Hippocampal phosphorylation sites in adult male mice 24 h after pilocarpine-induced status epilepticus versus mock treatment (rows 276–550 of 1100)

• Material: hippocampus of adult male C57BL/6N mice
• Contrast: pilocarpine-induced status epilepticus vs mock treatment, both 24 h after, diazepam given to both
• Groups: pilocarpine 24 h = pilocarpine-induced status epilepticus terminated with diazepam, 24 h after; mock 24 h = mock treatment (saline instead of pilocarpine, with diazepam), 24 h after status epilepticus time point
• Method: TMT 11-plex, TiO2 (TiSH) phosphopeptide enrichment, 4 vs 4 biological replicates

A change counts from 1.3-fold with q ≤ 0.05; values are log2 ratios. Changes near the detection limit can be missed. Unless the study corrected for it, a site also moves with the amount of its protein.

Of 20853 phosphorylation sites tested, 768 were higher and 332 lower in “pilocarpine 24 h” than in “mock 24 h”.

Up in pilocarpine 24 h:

| gene | site | protein id | name | log2 ratio | same direction in |
| --- | --- | --- | --- | --- | --- |
| Mecp2 | S357 | Q9Z2D6 | Methyl-CpG-binding protein 2 | +1.0 | 4/4 |
| Rock2 | S442 | P70336 | Rho-associated protein kinase | +1.0 | 4/4 |
| Homer2 | S216 | Q9QWW1 | Homer protein homolog 2 | +1.0 | 4/4 |
| Mybbp1a | S6 | Q7TPV4 | Myb-binding protein 1A | +1.0 | 4/4 |
| Camk2a | S234 | P11798 | Calcium/calmodulin-dependent protein kinase type II subunit alpha | +1.0 | 4/4 |
| Srrm2 | S1577 | Q8BTI8 | Serine/arginine repetitive matrix protein 2 | +1.0 | 4/4 |
| Rasal1 | S194 | Q9Z268 | RasGAP-activating-like protein 1 | +1.0 | 4/4 |
| Zranb2 | S266 | Q9R020 | Zinc finger Ran-binding domain-containing protein 2 | +1.0 | 4/4 |
| Hnrnph3 | S298 | D3Z3N4 | Heterogeneous nuclear ribonucleoprotein H3 | +1.0 | 4/4 |
| Nfasc | S1164 | Q810U3 | Neurofascin | +1.0 | 4/4 |
| Dgkg | S25 | Q91WG7 | Diacylglycerol kinase gamma | +1.0 | 4/4 |
| Brsk1 | S275 | Q5RJI5 | Serine/threonine-protein kinase BRSK1 | +1.0 | 4/4 |
| Cul3 | S445 | Q9JLV5 | Cullin-3 | +1.0 | 4/4 |
| Lrrc7 | S1363 | Q80TE7 | Leucine-rich repeat-containing protein 7 | +0.9 | 4/4 |
| Eef1b | S83 | O70251 | Elongation factor 1-beta | +0.9 | 4/4 |
| Alg2 | S256 | Q9DBE8 | Alpha-1,3/1,6-mannosyltransferase ALG2 | +0.9 | 4/4 |
| Bbs4 | S451 | Q8C1Z7 | BBSome complex member BBS4 | +0.9 | 4/4 |
| Trappc12 | S314 | Q8K2L8 | Trafficking protein particle complex subunit 12 | +0.9 | 4/4 |
| Pten | S385 | O08586 | Phosphatidylinositol 3,4,5-trisphosphate 3-phosphatase and dual-specificity protein phosphatase PTEN | +0.9 | 4/4 |
| Ncoa6 | S2047 | Q9JL19 | Nuclear receptor coactivator 6 | +0.9 | 4/4 |
| Dennd4c | S971 | A6H8H2 | DENN domain-containing protein 4C | +0.9 | 4/4 |
| Bag3 | S138 | Q9JLV1 | BAG family molecular chaperone regulator 3 | +0.9 | 4/4 |
| Ahnak | S4890 | E9Q616 | AHNAK nucleoprotein | +0.9 | 4/4 |
| Sipa1 | S72 | P46062 | Signal-induced proliferation-associated protein 1 | +0.9 | 4/4 |
| Cdh5 | S632 | P55284 | Cadherin-5 | +0.9 | 4/4 |
| Rps6 | S247 | P62754 | Small ribosomal subunit protein eS6 | +0.9 | 4/4 |
| Pcdh19 | S917 | Q80TF3 | Protocadherin-19 | +0.9 | 2/2 |
| Psd3 | S825 | Q2PFD7 | PH and SEC7 domain-containing protein 3 | +0.9 | 4/4 |
| Nes | S731 | Q6P5H2 | Nestin | +0.9 | 4/4 |
| Kidins220 | S1190 | E9Q9B7 | Kinase D-interacting substrate of 220 kDa | +0.9 | 4/4 |
| Celf4 | S164 | Q7TSY6 | CUGBP Elav-like family member 4 | +0.9 | 4/4 |
| Ccdc50 | S297 | Q810U5 | Coiled-coil domain-containing protein 50 | +0.9 | 4/4 |
| Cald1 | S495 | E9QA15 | Caldesmon 1 | +0.9 | 4/4 |
| Ccdc50 | S294 | Q810U5 | Coiled-coil domain-containing protein 50 | +0.9 | 4/4 |
| Ndrg1 | T346 | Q62433 | Protein NDRG1 | +0.9 | 4/4 |
| Hnrnph2 | S90 | P70333 | Heterogeneous nuclear ribonucleoprotein H2 | +0.9 | 4/4 |
| Fbxo38 | S624 | Q8BMI0 | F-box only protein 38 | +0.9 | 4/4 |
| Zfp36l1 | S54 | P23950 | mRNA decay activator protein ZFP36L1 | +0.9 | 4/4 |
| Lima1 | S488 | Q9ERG0 | LIM domain and actin-binding protein 1 | +0.9 | 4/4 |
| Cbr1 | S56 | P48758 | Carbonyl reductase [NADPH] 1 | +0.9 | 4/4 |
| Polr3c | T210 | Q9D483 | DNA-directed RNA polymerase III subunit RPC3 | +0.9 | 4/4 |
| Scg2 | S533 | Q03517 | Secretogranin-2 | +0.9 | 4/4 |
| Cttnbp2nl | S548 | Q99LJ0 | CTTNBP2 N-terminal-like protein | +0.9 | 4/4 |
| Synpo | S134 | Q8CC35 | Synaptopodin | +0.9 | 4/4 |
| Plekhf2 | S226 | Q91WB4 | Pleckstrin homology domain-containing family F member 2 | +0.9 | 4/4 |
| Mlc1 | S183 | Q8VHK5 | Membrane protein MLC1 | +0.9 | 4/4 |
| Ahnak | S136 | E9Q616 | AHNAK nucleoprotein | +0.9 | 4/4 |
| Hspb6 | S16 | Q5EBG6 | Heat shock protein beta-6 | +0.9 | 4/4 |
| Mlc1 | S185 | Q8VHK5 | Membrane protein MLC1 | +0.9 | 4/4 |
| Ybx1 | S163 | P62960 | Y-box-binding protein 1 | +0.9 | 4/4 |
| Ddx20 | S569 | Q9JJY4 | Probable ATP-dependent RNA helicase DDX20 | +0.9 | 4/4 |
| Palld | S1129 | Q9ET54 | Palladin | +0.9 | 4/4 |
| Samsn1 | S23 | P57725 | SAM domain-containing protein SAMSN-1 | +0.9 | 4/4 |
| Rps3 | T221 | P62908 | Small ribosomal subunit protein uS3 | +0.9 | 4/4 |
| Fhod1 | S502 | Q6P9Q4 | FH1/FH2 domain-containing protein 1 | +0.9 | 4/4 |
| Dlg4 | S654 | Q62108 | Disks large homolog 4 | +0.9 | 4/4 |
| Nr2c2ap | S22 | Q3TV70 | Nuclear receptor 2C2-associated protein | +0.9 | 4/4 |
| Gnao1 | Y147 | P18872 | Guanine nucleotide-binding protein G(o) subunit alpha | +0.9 | 4/4 |
| Pcdh8 | T806 | Q7TSK3 | Protocadherin-8 | +0.9 | 4/4 |
| Hspa8 | S544 | P63017 | Heat shock cognate 71 kDa protein | +0.9 | 4/4 |
| Syngap1 | S1222 | F6SEU4 | Ras/Rap GTPase-activating protein SynGAP | +0.8 | 4/4 |
| Zc3h11a | S750 | Q6NZF1 | Zinc finger CCCH domain-containing protein 11A | +0.8 | 4/4 |
| Pcdh8 | S802 | Q7TSK3 | Protocadherin-8 | +0.8 | 4/4 |
| Adam19 | S820 | O35674 | Disintegrin and metalloproteinase domain-containing protein 19 | +0.8 | 4/4 |
| Plekha1 | S127 | Q8BUL6 | Pleckstrin homology domain-containing family A member 1 | +0.8 | 4/4 |
| Srgap3 | S759 | Q812A2 | SLIT-ROBO Rho GTPase-activating protein 3 | +0.8 | 4/4 |
| Prkag2 | S90 | Q91WG5 | 5'-AMP-activated protein kinase subunit gamma-2 | +0.8 | 4/4 |
| Fasn | S2186 | P19096 | Fatty acid synthase | +0.8 | 4/4 |
| Pkn2 | S582 | Q8BWW9 | Serine/threonine-protein kinase N2 | +0.8 | 4/4 |
| Ppp1r18 | S212 | Q8BQ30 | Phostensin | +0.8 | 4/4 |
| Srrm4 | S208 | Q8BKA3 | Serine/arginine repetitive matrix protein 4 | +0.8 | 4/4 |
| Arglu1 | S92 | Q3UL36 | Arginine and glutamate-rich protein 1 | +0.8 | 4/4 |
| Camk2b | S363 | P28652 | Calcium/calmodulin-dependent protein kinase type II subunit beta | +0.8 | 4/4 |
| Agap2 | S666 | Q3UHD9 | Arf-GAP with GTPase, ANK repeat and PH domain-containing protein 2 | +0.8 | 4/4 |
| FAM120A | S382 | Q6A0A9 | Constitutive coactivator of PPAR-gamma-like protein 1 | +0.8 | 4/4 |
| Syngap1 | S12 | F6SEU4 | Ras/Rap GTPase-activating protein SynGAP | +0.8 | 4/4 |
| Fndc3b | S208 | Q6NWW9 | Fibronectin type III domain-containing protein 3B | +0.8 | 4/4 |
| Fkbp15 | S1127 | Q6P9Q6 | FK506-binding protein 15 | +0.8 | 4/4 |
| Exoc6b | S454 | A6H5Z3 | Exocyst complex component 6B | +0.8 | 4/4 |
| Paf1 | S418 | Q8K2T8 | RNA polymerase II-associated factor 1 homolog | +0.8 | 4/4 |
| Pcbp1 | S111 | P60335 | Poly(rC)-binding protein 1 | +0.8 | 4/4 |
| Samsn1 | S7 | P57725 | SAM domain-containing protein SAMSN-1 | +0.8 | 4/4 |
| Larp4 | S579 | Q8BWW4 | La-related protein 4 | +0.8 | 4/4 |
| Bag3 | S285 | Q9JLV1 | BAG family molecular chaperone regulator 3 | +0.8 | 4/4 |
| Bag3 | S281 | Q9JLV1 | BAG family molecular chaperone regulator 3 | +0.8 | 4/4 |
| Srsf11 | S440 | E9Q6E5 | Serine and arginine-rich splicing factor 11 | +0.8 | 4/4 |
| Nufip2 | S626 | Q5F2E7 | FMR1-interacting protein NUFIP2 | +0.8 | 4/4 |
| Sept9 | S67 | A2A6U3 | Septin-9 | +0.8 | 4/4 |
| Cops3 | S410 | O88543 | COP9 signalosome complex subunit 3 | +0.8 | 4/4 |
| Cops3 | S415 | O88543 | COP9 signalosome complex subunit 3 | +0.8 | 4/4 |
| Shank2 | T450 | Q80Z38 | SH3 and multiple ankyrin repeat domains protein 2 | +0.8 | 4/4 |
| Ddx19a | S85 | Q61655 | ATP-dependent RNA helicase DDX19A | +0.8 | 4/4 |
| Cic | S1091 | Q924A2 | Protein capicua homolog | +0.8 | 4/4 |
| Psd | S899 | Q5DTT2 | PH and SEC7 domain-containing protein 1 | +0.8 | 4/4 |
| Hnrnpa1 | S199 | P49312 | Heterogeneous nuclear ribonucleoprotein A1 | +0.8 | 4/4 |
| Akap13 | S2462 | E9Q394 | A-kinase anchor protein 13 | +0.8 | 4/4 |
| Nup93 | S52 | Q8BJ71 | Nuclear pore complex protein Nup93 | +0.8 | 4/4 |
| Rasal3 | S845 | Q8C2K5 | RAS protein activator like-3 | +0.8 | 4/4 |
| Plcb1 | S473 | Q9Z1B3 | 1-phosphatidylinositol 4,5-bisphosphate phosphodiesterase beta-1 | +0.8 | 4/4 |
| Atxn2l | T684 | Q7TQH0 | Ataxin-2-like protein | +0.8 | 4/4 |
| Usp5 | S751 | P56399 | Ubiquitin carboxyl-terminal hydrolase | +0.8 | 4/4 |
| Epha4 | Y779 | Q03137 | Ephrin type-A receptor 4 | +0.8 | 4/4 |
| Camk2a | S314 | P11798 | Calcium/calmodulin-dependent protein kinase type II subunit alpha | +0.8 | 4/4 |
| Dlgap3 | S404 | Q6PFD5 | Disks large-associated protein 3 | +0.8 | 4/4 |
| Ncor2 | S550 | Q9WU42 | Nuclear receptor corepressor 2 | +0.8 | 4/4 |
| Fcgr1 | S347 | P26151 | High affinity immunoglobulin gamma Fc receptor I | +0.8 | 4/4 |
| Ndrg1 | S326 | Q62433 | Protein NDRG1 | +0.8 | 4/4 |
| Arpc3 | S174 | Q9JM76 | Actin-related protein 2/3 complex subunit 3 | +0.8 | 4/4 |
| Irs2 | S965 | P81122 | Insulin receptor substrate 2 | +0.8 | 4/4 |
| Srrm2 | S1473 | Q8BTI8 | Serine/arginine repetitive matrix protein 2 | +0.8 | 4/4 |
| Rgcc | S97 | Q9DBX1 | Regulator of cell cycle RGCC | +0.8 | 4/4 |
| Hnrnpab | S260 | Q99020 | Heterogeneous nuclear ribonucleoprotein A/B | +0.8 | 4/4 |
| U2surp | S985 | Q6NV83 | U2 snRNP-associated SURP motif-containing protein | +0.8 | 4/4 |
| Akap13 | S2464 | E9Q394 | A-kinase anchor protein 13 | +0.8 | 4/4 |
| Nhsl1 | S1373 and/or S1375 | Q8CAF4 | NHS-like protein 1 | +0.8 | 4/4 |
| Gemin4 | S84 | Q6P6L6 | Gem (Nuclear organelle) associated protein 4 | +0.8 | 4/4 |
| Synm | S1049 | Q70IV5 | Synemin | +0.8 | 4/4 |
| Kdm7a | S634 | Q3UWM4 | Lysine-specific demethylase 7A | +0.7 | 4/4 |
| Layn | S299 | Q8C351 | Layilin | +0.7 | 4/4 |
| Map2 | S938 | P20357 | Microtubule-associated protein 2 | +0.7 | 4/4 |
| Rps6 | S235 | P62754 | Small ribosomal subunit protein eS6 | +0.7 | 4/4 |
| Map4 | S475 | P27546 | Microtubule-associated protein 4 | +0.7 | 4/4 |
| Zfp36l1 | S92 | P23950 | mRNA decay activator protein ZFP36L1 | +0.7 | 4/4 |
| Syngap1 | S7 | F6SEU4 | Ras/Rap GTPase-activating protein SynGAP | +0.7 | 4/4 |
| Mllt4 | S424 | E9Q9C3 | Afadin | +0.7 | 4/4 |
| Blnk | S129 | Q9QUN3 | B-cell linker protein | +0.7 | 4/4 |
| Pcdh8 | S798 | Q7TSK3 | Protocadherin-8 | +0.7 | 4/4 |
| Pym1 | S138 | Q8CHP5 | Partner of Y14 and mago | +0.7 | 4/4 |
| Dmwd | S145 | Q08274 | Dystrophia myotonica WD repeat-containing protein | +0.7 | 4/4 |
| Bmp2k | S807 | Q91Z96 | BMP-2-inducible protein kinase | +0.7 | 4/4 |
| Jun | S73 | P05627 | Transcription factor Jun | +0.7 | 4/4 |
| Thop1 | S634 | Q8C1A5 | Thimet oligopeptidase | +0.7 | 4/4 |
| Map2 | S856 | P20357 | Microtubule-associated protein 2 | +0.7 | 4/4 |
| Eif4b | T420 | Q8BGD9 | Eukaryotic translation initiation factor 4B | +0.7 | 4/4 |
| Gapvd1 | S892 | Q6PAR5 | GTPase-activating protein and VPS9 domain-containing protein 1 | +0.7 | 4/4 |
| Fam114a2 | S205 | Q8VE88 | Protein FAM114A2 | +0.7 | 4/4 |
| Gm27029 | S305 | A2A4P4 | Alanyl-tRNA editing protein Aarsd1 | +0.7 | 4/4 |

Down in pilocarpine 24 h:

| gene | site | accession | description | log2 ratio | same direction in |
| --- | --- | --- | --- | --- | --- |
| Rhobtb2 | S367 | Q91V93 | Rho-related BTB domain-containing protein 2 | -0.5 | 4/4 |
| Trappc9 | S843 | Q3U0M1 | Trafficking protein particle complex subunit 9 | -0.5 | 4/4 |
| Chm | T221 | Q9QXG2 | Rab proteins geranylgeranyltransferase component A 1 | -0.5 | 4/4 |
| Slc4a8 | S246 | Q8JZR6 | Electroneutral sodium bicarbonate exchanger 1 | -0.5 | 4/4 |
| Gabra3 | T429 | P26049 | Gamma-aminobutyric acid receptor subunit alpha-3 | -0.5 | 4/4 |
| Astn1 | S903 | Q61137 | Astrotactin-1 | -0.5 | 4/4 |
| Rsf1 | S1286 | E9PWW9 | Remodeling and spacing factor 1 | -0.5 | 4/4 |
| Dkk3 | S295 | Q9QUN9 | Dickkopf-related protein 3 | -0.5 | 4/4 |
| Pnma8b | S495 | G3X9N3 | PNMA family member 8B | -0.5 | 4/4 |
| Ndrg2 | S352 | Q9QYG0 | Protein NDRG2 | -0.5 | 4/4 |
| Mtcl1 | S1795 | Q3UHU5 | Microtubule cross-linking factor 1 | -0.5 | 4/4 |
| Zfpm2 | S475 | Q8CCH7 | Zinc finger protein ZFPM2 | -0.5 | 4/4 |
| Zbtb18 | T339 | Q9WUK6 | Zinc finger and BTB domain-containing protein 18 | -0.5 | 4/4 |
| Cacng2 | S249 | O88602 | Voltage-dependent calcium channel gamma-2 subunit | -0.5 | 4/4 |
| Cspg5 | S543 | Q71M36 | Chondroitin sulfate proteoglycan 5 | -0.5 | 4/4 |
| Plekha7 | S900 | Q3UIL6 | Pleckstrin homology domain-containing family A member 7 | -0.5 | 4/4 |
| Thra | S21 | P63058 | Thyroid hormone receptor alpha | -0.5 | 4/4 |
| Sh3bp5l | T339 | Q99LH9 | SH3 domain-binding protein 5-like | -0.5 | 4/4 |
| Wfs1 | S236 | P56695 | Wolframin | -0.5 | 4/4 |
| H2bu2 | T8 | Q9D2U9 | H2B.U histone 2 | -0.5 | 4/4 |
| Ptprn2 | S185 | P80560 | Receptor-type tyrosine-protein phosphatase N2 | -0.5 | 4/4 |
| Akap5 | T62 | D3YVF0 | A-kinase anchor protein 5 | -0.5 | 4/4 |
| Amer2 | S340 | Q8CCJ4 | APC membrane recruitment protein 2 | -0.5 | 4/4 |
| Ank1 | S1675 | Q02357 | Ankyrin-1 | -0.5 | 4/4 |
| Atp2b1 | S1137 | G5E829 | Plasma membrane calcium-transporting ATPase 1 | -0.5 | 4/4 |
| Arhgap12 | Y241 | Q8C0D4 | Rho GTPase-activating protein 12 | -0.5 | 4/4 |
| Shfl | S24 | Q8CAK3 | Shiftless antiviral inhibitor of ribosomal frameshifting protein homolog | -0.5 | 4/4 |
| Gsk3a | S41 | Q2NL51 | Glycogen synthase kinase-3 alpha | -0.5 | 4/4 |
| Ca14 | S325 | Q9WVT6 | Carbonic anhydrase 14 | -0.5 | 4/4 |
| Map7d1 | S282 | A2AJI0 | MAP7 domain-containing protein 1 | -0.5 | 4/4 |
| Trim2 | T431 | Q9ESN6 | Tripartite motif-containing protein 2 | -0.5 | 4/4 |
| Gja1 | S306 | P23242 | Gap junction alpha-1 protein | -0.5 | 4/4 |
| Kcnb2 | S461 | A6H8H5 | Potassium voltage-gated channel subfamily B member 2 | -0.5 | 4/4 |
| Ppp1r16b | S477 | Q8VHQ3 | Protein phosphatase 1 regulatory inhibitor subunit 16B | -0.5 | 4/4 |
| Cracdl | S730 | E9Q3M9 | Capping protein inhibiting regulator of actin like | -0.5 | 4/4 |
| Ddx46 | S771 | Q569Z5 | Probable ATP-dependent RNA helicase DDX46 | -0.5 | 4/4 |
| Zrsr2-ps1 | S417 | Q64707 | U2 small nuclear ribonucleoprotein auxiliary factor 35 kDa subunit-related protein 2-like | -0.5 | 4/4 |
| Arhgap20 | S704 | Q6IFT4 | Rho GTPase-activating protein 20 | -0.5 | 4/4 |
| Trerf1 | S490 | Q8BXJ2 | Transcriptional-regulating factor 1 | -0.5 | 4/4 |
| Ccdc85a | T262 | Q5SP85 | Coiled-coil domain-containing protein 85A | -0.5 | 4/4 |
| Ncoa1 | T26 | P70365 | Nuclear receptor coactivator 1 | -0.5 | 4/4 |
| Tcf20 | S519 | Q9EPQ8 | Transcription factor 20 | -0.5 | 4/4 |
| Znf365 | S370 | Q8BG89 | Protein ZNF365 | -0.5 | 4/4 |
| Elfn2 | S671 | Q68FM6 | Protein phosphatase 1 regulatory subunit 29 | -0.5 | 4/4 |
| Map1a | S876 | Q9QYR6 | Microtubule-associated protein 1A | -0.5 | 4/4 |
| Trappc14 | S497 | Q3UTZ3 | Trafficking protein particle complex subunit 14 | -0.5 | 4/4 |
| Sugp2 | S206 | Q8CH09 | SURP and G-patch domain-containing protein 2 | -0.5 | 4/4 |
| Arhgap33 | S995 | Q80YF9 | Rho GTPase-activating protein 33 | -0.5 | 4/4 |
| Hrh1 | S383 | P70174 | Histamine H1 receptor | -0.5 | 4/4 |
| Morf4l1 | S138 | P60762 | Mortality factor 4-like protein 1 | -0.5 | 4/4 |
| Gja1 | S297 | P23242 | Gap junction alpha-1 protein | -0.5 | 4/4 |
| Rabgap1l | S490 | A6H6A9 | Rab GTPase-activating protein 1-like | -0.5 | 4/4 |
| Kcnb2 | S481 | A6H8H5 | Potassium voltage-gated channel subfamily B member 2 | -0.5 | 4/4 |
| Satb1 | S38 | Q60611 | DNA-binding protein SATB | -0.5 | 4/4 |
| Prr36 | S258 | E9PV26 | Proline rich 36 | -0.5 | 4/4 |
| Gabra1 | T375 | P62812 | Gamma-aminobutyric acid receptor subunit alpha-1 | -0.5 | 4/4 |
| Ube2e2 | S11 | Q91W82 | Ubiquitin-conjugating enzyme E2 E2 | -0.5 | 4/4 |
| Hivep3 | S749 | A2A884 | Transcription factor HIVEP3 | -0.5 | 4/4 |
| Grin2a | S1198 | P35436 | Glutamate receptor ionotropic, NMDA 2A | -0.5 | 4/4 |
| Hrh1 | S381 | P70174 | Histamine H1 receptor | -0.5 | 4/4 |
| Pid1 | S214 | Q3UBG2 | PTB-containing, cubilin and LRP1-interacting protein | -0.5 | 4/4 |
| Smpd3 | S287 | Q9JJY3 | Sphingomyelin phosphodiesterase 3 | -0.5 | 4/4 |
| Cap2 | S257 | Q9CYT6 | Adenylyl cyclase-associated protein 2 | -0.5 | 4/4 |
| Btbd8 | S865 | D3YUB6 | BTB/POZ domain-containing protein 8 | -0.5 | 4/4 |
| Pdcd4 | S76 | Q61823 | Programmed cell death protein 4 | -0.5 | 4/4 |
| Kcnd1 | S568 | Q03719 | A-type voltage-gated potassium channel KCND1 | -0.5 | 4/4 |
| Cul9 | S592 | Q80TT8 | Cullin-9 | -0.5 | 4/4 |
| Sipa1l3 | S1248 | G3X9J0 | Signal-induced proliferation-associated 1-like protein 3 | -0.5 | 4/4 |
| Myt1l | S343 | P97500 | Myelin transcription factor 1-like protein | -0.5 | 4/4 |
| Rgs12 | S1130 | Q8CGE9 | Regulator of G-protein signaling 12 | -0.5 | 4/4 |
| Myo9a | S1231 | Q8C170 | Unconventional myosin-IXa | -0.5 | 4/4 |
| Ttbk1 | S1236 | Q6PCN3 | Tau-tubulin kinase 1 | -0.5 | 4/4 |
| Prpf6 | S143 | Q91YR7 | Pre-mRNA-processing factor 6 | -0.5 | 4/4 |
| Dlgap2 | S737 | Q8BJ42 | Disks large-associated protein 2 | -0.5 | 4/4 |
| Nuak1 | S389 | Q641K5 | NUAK family SNF1-like kinase 1 | -0.5 | 4/4 |
| Thrap3 | S913 | Q569Z6 | Thyroid hormone receptor-associated protein 3 | -0.5 | 4/4 |
| Hcn3 | S687 | O88705 | Potassium/sodium hyperpolarization-activated cyclic nucleotide-gated channel 3 | -0.5 | 4/4 |
| D430041D05Rik | S1226 | F6ZGR6 | RIKEN cDNA D430041D05 gene | -0.5 | 4/4 |
| Kcnh7 | S319 | Q9ER47 | Voltage-gated inwardly rectifying potassium channel KCNH7 | -0.5 | 4/4 |
| Mtus2 | S1286 | Q3UHD3 | Microtubule-associated tumor suppressor candidate 2 homolog | -0.5 | 4/4 |
| Stox2 | S657 | Q499E5 | Storkhead-box protein 2 | -0.5 | 4/4 |
| Grin2a | S1201 | P35436 | Glutamate receptor ionotropic, NMDA 2A | -0.5 | 4/4 |
| Pou3f3 | S409 | P31361 | POU domain, class 3, transcription factor 3 | -0.5 | 4/4 |
| Zfpm2 | S476 | Q8CCH7 | Zinc finger protein ZFPM2 | -0.5 | 4/4 |
| Akap5 | T220 | D3YVF0 | A-kinase anchor protein 5 | -0.5 | 4/4 |
| Elavl4 | T42 | Q61701 | ELAV-like protein 4 | -0.5 | 4/4 |
| Slc17a6 | S548 | Q8BLE7 | Vesicular glutamate transporter 2 | -0.4 | 4/4 |
| Tcea1 | S196 | P10711 | Transcription elongation factor A protein 1 | -0.4 | 4/4 |
| Sulf2 | S843 | Q8CFG0 | Extracellular sulfatase Sulf-2 | -0.4 | 4/4 |
| Syne2 | S6492 | Q6ZWQ0 | Nesprin-2 | -0.4 | 4/4 |
| Atp2b2 | S1115 | Q9R0K7 | Calcium-transporting ATPase | -0.4 | 4/4 |
| Ncor1 | S1292 | Q60974 | Nuclear receptor corepressor 1 | -0.4 | 4/4 |
| Ccdc85a | S240 | Q5SP85 | Coiled-coil domain-containing protein 85A | -0.4 | 4/4 |
| Kcnh7 | S174 | Q9ER47 | Voltage-gated inwardly rectifying potassium channel KCNH7 | -0.4 | 4/4 |
| Gprin3 | T326 | Q8BWS5 | G protein-regulated inducer of neurite outgrowth 3 | -0.4 | 4/4 |
| Gng3 | T5 | P63216 | Guanine nucleotide-binding protein G(I)/G(S)/G(O) subunit gamma-3 | -0.4 | 4/4 |
| Slc4a10 | S251 | Q5DTL9 | Sodium-driven chloride bicarbonate exchanger | -0.4 | 4/4 |
| Kctd8 | S413 | Q50H33 | BTB/POZ domain-containing protein KCTD8 | -0.4 | 4/4 |
| Ccdc136 | S42 | Q3TVA9 | Coiled-coil domain-containing protein 136 | -0.4 | 4/4 |
| Stmn3 | S81 | O70166 | Stathmin-3 | -0.4 | 4/4 |
| Slc12a5 | S49 | Q91V14 | Solute carrier family 12 member 5 | -0.4 | 4/4 |
| Frmpd3 | S1160 | A0A140LIW3 | FERM and PDZ domain containing 3 | -0.4 | 4/4 |
| Pitpnm1 | T270 | O35954 | Membrane-associated phosphatidylinositol transfer protein 1 | -0.4 | 4/4 |
| Ar | S75 | P19091 | Androgen receptor | -0.4 | 4/4 |
| Macf1 | S4481 | E9PVY8 | Microtubule-actin cross-linking factor 1 | -0.4 | 4/4 |
| Fbxo41 | S396 | Q6NS60 | F-box only protein 41 | -0.4 | 4/4 |
| Elavl4 | S38 | Q61701 | ELAV-like protein 4 | -0.4 | 4/4 |
| Shisa7 | S287 | Q8C3Q5 | Protein shisa-7 | -0.4 | 4/4 |
| Cacng3 | S244 | Q9JJV5 | Voltage-dependent calcium channel gamma-3 subunit | -0.4 | 4/4 |
| Camkv | T446 | Q3UHL1 | CaM kinase-like vesicle-associated protein | -0.4 | 4/4 |
| Ctnnd2 | S296 and/or S300 | O35927 | Catenin delta-2 | -0.4 | 4/4 |
| Shisa9 | S337 | Q9CZN4 | Protein shisa-9 | -0.4 | 4/4 |
| Lppr3 | S505 | A0A0R3P9D0 | Lipid phosphate phosphatase-related protein type 3 | -0.4 | 4/4 |
| Cacng2 | S253 | O88602 | Voltage-dependent calcium channel gamma-2 subunit | -0.4 | 4/4 |
| Map1b | T527 | P14873 | Microtubule-associated protein 1B | -0.4 | 4/4 |
| Matr3 | T150 | Q8K310 | Matrin-3 | -0.4 | 4/4 |
| Rasgrf1 | S837 | P27671 | Ras-specific guanine nucleotide-releasing factor 1 | -0.4 | 4/4 |
| Ajm1 | S499 | A2AJA9 | Apical junction component 1 homolog | -0.4 | 4/4 |
| Vps37d | S15 | Q810I0 | Vacuolar protein sorting-associated protein 37D | -0.4 | 4/4 |
| Cacna1i | T469 | E9Q7P2 | Voltage-dependent T-type calcium channel subunit alpha | -0.4 | 4/4 |
| Dlgap2 | T747 | Q8BJ42 | Disks large-associated protein 2 | -0.4 | 4/4 |
| Unc79 | S1255 | Q0KK59 | Protein unc-79 homolog | -0.4 | 4/4 |
| Scaper | S10 | B2RXS3 | S phase cyclin A-associated protein in the ER | -0.4 | 4/4 |
| Zbtb18 | S333 | Q9WUK6 | Zinc finger and BTB domain-containing protein 18 | -0.4 | 4/4 |
| Plcb1 | T847 | Q9Z1B3 | 1-phosphatidylinositol 4,5-bisphosphate phosphodiesterase beta-1 | -0.4 | 4/4 |
| Pkp4 | S1090 | Q68FH0 | Plakophilin-4 | -0.4 | 4/4 |
| Zfpm1 | S681 | O35615 | Zinc finger protein ZFPM1 | -0.4 | 4/4 |
| Sox8 | S339 | Q04886 | Transcription factor SOX-8 | -0.4 | 4/4 |
| Ccdc120 | S253 | A2AEV7 | Coiled-coil domain-containing protein 120 | -0.4 | 4/4 |
| Gprin1 | S576 | Q3UNH4 | G protein-regulated inducer of neurite outgrowth 1 | -0.4 | 4/4 |
| Grin2b | Y1252 | Q01097 | Glutamate receptor ionotropic, NMDA 2B | -0.4 | 4/4 |
| Mta3 | T429 | Q924K8 | Metastasis-associated protein MTA3 | -0.4 | 4/4 |
| Hivep2 | S2415 | Q3UHF7 | Transcription factor HIVEP2 | -0.4 | 4/4 |
| Arhgap12 | T229 | Q8C0D4 | Rho GTPase-activating protein 12 | -0.4 | 4/4 |
| Dlgap3 | S165 | Q6PFD5 | Disks large-associated protein 3 | -0.4 | 4/4 |
| Hecw1 | S1078 | Q8K4P8 | E3 ubiquitin-protein ligase HECW1 | -0.4 | 4/4 |
| Acap3 | S379 | A2ADA6 | Arf-GAP with coiled-coil, ANK repeat and PH domain-containing protein | -0.4 | 4/4 |
| Dnttip1 | S160 | Q99LB0 | Deoxynucleotidyltransferase terminal-interacting protein 1 | -0.4 | 4/4 |